F-box and WD-40 domain protein 21 (Fbxw21), Mus musculus

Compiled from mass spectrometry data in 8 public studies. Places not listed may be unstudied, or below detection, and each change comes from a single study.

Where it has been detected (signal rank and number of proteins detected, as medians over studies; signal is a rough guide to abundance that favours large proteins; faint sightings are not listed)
oocytes and preimplantation embryos; rank 50 of 2600 (1 study)
full-grown oocytes; rank 75 of 4200 (1 study)
MII oocytes; rank 70 of 1800 (2 studies, 55 to 85)
oocytes; rank 140 of 1800 (4 studies, 38 to 2600)
mini-oocytes; rank 1600 of 6000 (1 study)

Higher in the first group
postnatal day 5 vs day 2 [oocytes isolated from mouse ovaries]: 7.1x (n=6)
postnatal day 10 vs day 5 [oocytes isolated from mouse ovaries]: 2.8x (n=6)
postnatal day 15 vs day 10 [oocytes isolated from mouse ovaries]: 3.2x (n=6)

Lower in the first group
4F mini-oocytes (day 21) vs in vivo fully grown oocytes [oocyte-like cells (mini-oocytes) induced in culture from mouse embryonic stem cells vs fully grown oocytes collected from ovaries of mice]: 39x (n=3)
8F mini-oocytes (day 21) vs in vivo fully grown oocytes [oocyte-like cells (mini-oocytes) induced in culture from mouse embryonic stem cells vs fully grown oocytes collected from ovaries of mice]: 21x (n=3)